## ybhF (Probable multidrug ABC transporter ATP-binding protein YbhF), Escherichia coli [P0A9U1]

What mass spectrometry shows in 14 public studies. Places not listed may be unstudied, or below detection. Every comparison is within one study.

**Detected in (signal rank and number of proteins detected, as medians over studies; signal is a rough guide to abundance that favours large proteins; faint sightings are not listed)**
  cultured cells | no. 1200 of 2100 (5 studies, 760 to 1700)
  cultured cells (Escherichia coli with Escherichia virus T7) | no. 1900 of 2700 (1 study)

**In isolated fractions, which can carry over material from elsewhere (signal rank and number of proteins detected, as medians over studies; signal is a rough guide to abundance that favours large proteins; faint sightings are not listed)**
  cultured cells, membrane vesicles, gradient fraction 5 | no. 530 of 2000 (1 study)
  cultured cells, membrane vesicles, gradient fraction 4 | no. 550 of 2000 (1 study)
  cultured cells, membrane vesicles, gradient fraction 6 | no. 560 of 2000 (1 study)

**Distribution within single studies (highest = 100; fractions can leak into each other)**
  fractions of cultured cells: membrane vesicles, gradient fraction 4 100, membrane vesicles, gradient fraction 5 96, membrane vesicles, gradient fraction 6 86, membrane vesicles, gradient fraction 3 78, down to membrane vesicles 54

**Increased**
  TMN vs water control, in biofilms of Escherichia coli strain Ec775: 1.7x (n=4)
  editing-deficient IleRS vs wild-type IleRS, both with clpB deletion and no added amino acid, in Escherichia coli K-12 cells: 1.5x (n=4)
  editing-deficient IleRS vs wild-type IleRS, both with clpB deletion and valine added, in Escherichia coli K-12 cells: 2.1x (n=4)
  editing-deficient IleRS vs wild-type IleRS, both with clpB deletion and norvaline added, in Escherichia coli K-12 cells: 1.8x (n=4)
  valine added vs no addition, editing-deficient IleRS, in Escherichia coli K-12 cells: 1.8x (n=4)
  tolC ybjP double deletion vs wild type, stationary phase, in Escherichia coli BW25113 cells grown in Mueller Hinton broth, stationary phase: 2.2x (n=3)

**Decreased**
  aerobic vs anaerobic growth, wild type, in Escherichia coli K-12 MG1655 cells grown in MOPS glucose minimal medium: 3.5x (n=3)
  hfq deletion vs wild type, in Escherichia coli K-12 MG1655 cells grown in Gutnick minimal medium and nitrogen-starved for 24 h: 1.3x (n=3)
  nitroxoline-resistant mutant M7 vs wild type, in Escherichia coli ATCC 25922 grown to early stationary phase in Mueller-Hinton broth: 1.7x (n=4)

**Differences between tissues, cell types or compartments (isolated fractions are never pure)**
  Tris/Triton X-100-soluble fraction vs Tris-soluble fraction, in Escherichia coli K-12 MG1655 cells grown in LB to early stationary phase: quantified only in Triton-soluble (n=3)